== Staphylococcus aureus SAOUHSC_00287, ABC transporter, ATP-binding protein, putative ==

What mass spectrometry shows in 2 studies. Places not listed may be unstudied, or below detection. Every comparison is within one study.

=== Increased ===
• A549 cell infection environment vs TSB medium, in ciprofloxacin-resistant Staphylococcus aureus (strain NCTC 8325 background): 1.8× (n=3)

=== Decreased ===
• monensin-resistant mutant 1 vs susceptible parent strain, in Staphylococcus aureus USA300 JE2 strains grown in Mueller-Hinton broth: 1.3× (n=2)
• monensin-resistant mutant 2 vs susceptible parent strain, in Staphylococcus aureus USA300 JE2 strains grown in Mueller-Hinton broth: 5.1× (n=2)
• monensin-resistant mutant 3 vs susceptible parent strain, in Staphylococcus aureus USA300 JE2 strains grown in Mueller-Hinton broth: 1.9× (n=2)
• monensin-resistant mutant 4 vs susceptible parent strain, in Staphylococcus aureus USA300 JE2 strains grown in Mueller-Hinton broth: 5.7× (n=2)